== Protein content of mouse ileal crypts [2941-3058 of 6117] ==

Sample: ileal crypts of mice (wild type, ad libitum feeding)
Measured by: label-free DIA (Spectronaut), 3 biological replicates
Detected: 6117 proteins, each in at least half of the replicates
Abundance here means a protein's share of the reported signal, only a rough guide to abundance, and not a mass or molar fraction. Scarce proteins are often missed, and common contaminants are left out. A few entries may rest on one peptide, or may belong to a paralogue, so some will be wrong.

Ras-related protein Rab-5C (Rab5c): 41 ppm; SCY1-like protein 2 (Scyl2): 41 ppm; Exosome complex component RRP45 (Exosc9): 41 ppm; Adapter molecule crk (Crk): 41 ppm; Transcription factor Sp1 (Sp1): 41 ppm; Microtubule-associated protein RP/EB family member 2 (Mapre2): 41 ppm; NLR family member X1 (Nlrx1): 41 ppm; Retinal rod rhodopsin-sensitive cGMP 3',5'-cyclic phosphodiesterase subunit delta (Pde6d): 41 ppm; Espin (Espn): 41 ppm; Transmembrane protein 115 (Tmem115): 41 ppm; Conserved oligomeric Golgi complex subunit 7 (Cog7): 41 ppm; Zinc finger protein castor homolog 1 (Casz1): 41 ppm.
Probable RNA-binding protein EIF1AD (Eif1ad): 41 ppm; Serine beta-lactamase-like protein LACTB, mitochondrial (Lactb): 41 ppm; Neutral ceramidase (Asah2): 41 ppm; N-acetyl-D-glucosamine kinase (Nagk): 41 ppm; Vesicle-associated membrane protein 7 (Vamp7): 41 ppm; BRCA2 and CDKN1A-interacting protein (Bccip): 41 ppm; Serine hydrolase RBBP9 (Rbbp9): 41 ppm; Guanylate-binding protein 2 (Gbp2): 41 ppm; Retinol dehydrogenase 14 (Rdh14): 41 ppm; Phenazine biosynthesis-like domain-containing protein 1 (Pbld1): 41 ppm, found in 2 of 3; Uveal autoantigen with coiled-coil domains and ankyrin repeats (Uaca): 41 ppm; Nuclear pore complex protein Nup54 (Nup54): 41 ppm.
Ribosome-recycling factor, mitochondrial (Mrrf): 41 ppm; Transmembrane protein 236 (Tmem236): 40 ppm; Cytochrome b-245 chaperone 1 (Cybc1): 40 ppm; Chloride channel CLIC-like protein 1 (Clcc1): 40 ppm; Uroporphyrinogen decarboxylase (Urod): 40 ppm; COP9 signalosome complex subunit 6 (Cops6): 40 ppm; Pre-mRNA-splicing factor SLU7 (Slu7): 40 ppm; Large subunit GTPase 1 homolog (Lsg1): 40 ppm; Sigma intracellular receptor 2 (Tmem97): 40 ppm; U1 small nuclear ribonucleoprotein A (Snrpa): 40 ppm; All trans-polyprenyl-diphosphate synthase PDSS2 (Pdss2): 40 ppm; H-2 class I histocompatibility antigen, D-37 alpha chain (H2-T23): 40 ppm.
Protein FAM136A (Fam136a): 40 ppm; Tyrosine-protein kinase STYK1 (Styk1): 40 ppm; DDB1- and CUL4-associated factor 13 (Dcaf13): 40 ppm; Engulfment and cell motility protein 1 (Elmo1): 40 ppm; Pyrroline-5-carboxylate reductase 1, mitochondrial (Pycr1): 40 ppm; SPATS2-like protein (Spats2l): 40 ppm; WASH complex subunit 3 (Washc3): 40 ppm; 7SK snRNA methylphosphate capping enzyme (Mepce): 40 ppm; Nuclear receptor corepressor 2 (Ncor2): 40 ppm; Actin-related protein 2/3 complex subunit 1A (Arpc1a): 40 ppm; Bifunctional epoxide hydrolase 2 (Ephx2): 40 ppm; Huntingtin-interacting protein 1-related protein (Hip1r): 40 ppm.
Uncharacterized protein FLJ45252 homolog (Q6PIU9): 40 ppm; Ubiquitin carboxyl-terminal hydrolase 48 (Usp48): 40 ppm; H-2 class I histocompatibility antigen, TLA(B) alpha chain (H2-T3): 40 ppm; Ribulose-phosphate 3-epimerase (Rpe): 40 ppm; Protein FAM50A (Fam50a): 40 ppm; Zinc finger ZZ-type and EF-hand domain-containing protein 1 (Zzef1): 40 ppm; Lipid scramblase CLPTM1L (Clptm1l): 40 ppm; Antigen peptide transporter 1 (Tap1): 40 ppm; FAD-linked sulfhydryl oxidase ALR (Gfer): 40 ppm; Suppressor of SWI4 1 homolog (Ppan): 40 ppm; Bis(5'-nucleosyl)-tetraphosphatase [asymmetrical] (Nudt2): 40 ppm; Set1/Ash2 histone methyltransferase complex subunit ASH2 (Ash2l): 40 ppm.
Fatty acid CoA ligase Acsl3 (Acsl3): 40 ppm; Rabankyrin-5 (Ankfy1): 40 ppm; Ras-related protein Rab-8B (Rab8b): 40 ppm; F-box only protein 22 (Fbxo22): 40 ppm; MAGUK p55 subfamily member 7 (Mpp7): 40 ppm; Receptor-type tyrosine-protein phosphatase alpha (Ptpra): 40 ppm; Cysteine sulfinic acid decarboxylase (Csad): 40 ppm; Adaptin ear-binding coat-associated protein 1 (Necap1): 40 ppm; IgG receptor FcRn large subunit p51 (Fcgrt): 40 ppm; Pyridine nucleotide-disulfide oxidoreductase domain-containing protein 2 (Pyroxd2): 40 ppm; Serine/threonine-protein kinase TNNI3K (Tnni3k): 40 ppm; DCC-interacting protein 13-alpha (Appl1): 40 ppm.
Integral membrane protein 2B (Itm2b): 40 ppm; Cytochrome c oxidase assembly factor 4 homolog, mitochondrial (COA4): 40 ppm; ATP-dependent translocase ABCB1 (Abcb1a): 40 ppm; Calcium-regulated heat stable protein 1 (Carhsp1): 40 ppm; Protein Niban 1 (Niban1): 39 ppm; WD repeat-containing protein 3 (Wdr3): 39 ppm; Tetratricopeptide repeat protein 38 (Ttc38): 39 ppm; Mitotic spindle assembly checkpoint protein MAD2A (Mad2l1): 39 ppm; Retinol dehydrogenase 7 (Rdh7): 39 ppm; Receptor-interacting serine/threonine-protein kinase 3 (Ripk3): 39 ppm; Phosphatidylinositol transfer protein beta isoform (Pitpnb): 39 ppm; Probable rRNA-processing protein EBP2 (Ebna1bp2): 39 ppm.
Zinc finger protein ubi-d4 (Dpf2): 39 ppm; Procollagen galactosyltransferase 1 (Colgalt1): 39 ppm; High mobility group nucleosome-binding domain-containing protein 5 (Hmgn5): 39 ppm; Protein phosphatase 1A (Ppm1a): 39 ppm; Cytochrome P450 2C40 (Cyp2c40): 39 ppm; Protein FAM3C (Fam3c): 39 ppm; Ketohexokinase (Khk): 39 ppm; Phospholipase ABHD3 (Abhd3): 39 ppm; Tripartite motif-containing protein 14 (Trim14): 39 ppm; Endophilin-B2 (Sh3glb2): 39 ppm; Ig kappa chain V-VI region NQ2-6.1 (P04945): 39 ppm; Receptor-interacting serine/threonine-protein kinase 1 (Ripk1): 39 ppm.
Sideroflexin-3 (Sfxn3): 39 ppm; Cell growth-regulating nucleolar protein (Lyar): 39 ppm; RRP15-like protein (Rrp15): 39 ppm; Galactose-3-O-sulfotransferase 2 (Gal3st2): 39 ppm; DNA mismatch repair protein Msh2 (Msh2): 39 ppm; EKC/KEOPS complex subunit Lage3 (Lage3): 39 ppm; N-fatty-acyl-amino acid synthase/hydrolase PM20D1 (Pm20d1): 39 ppm; Interferon-induced, double-stranded RNA-activated protein kinase (Eif2ak2): 39 ppm; Interferon-induced transmembrane protein 2 (Ifitm2): 39 ppm; Probable aminopeptidase NPEPL1 (Npepl1): 39 ppm; Protein FAM177A1 (Fam177a1): 39 ppm; Ubiquinol-cytochrome c reductase complex assembly factor 2 (Uqcc2): 39 ppm.
GTPase-activating protein and VPS9 domain-containing protein 1 (Gapvd1): 39 ppm; Pre-mRNA-splicing factor 38B (Prpf38b): 39 ppm; Haloacid dehalogenase-like hydrolase domain-containing 5 (Hdhd5): 39 ppm; Bcl-2-like protein 13 (Bcl2l13): 39 ppm; CCAAT/enhancer-binding protein beta (Cebpb): 39 ppm; Structural maintenance of chromosomes flexible hinge domain-containing protein 1 (Smchd1): 39 ppm; Dual specificity protein phosphatase 14 (Dusp14): 39 ppm; Cyclin-dependent kinase 4 (Cdk4): 39 ppm; Glutaminyl-peptide cyclotransferase-like protein (Qpctl): 39 ppm; Peptidylprolyl isomerase domain and WD repeat-containing protein 1 (Ppwd1): 39 ppm.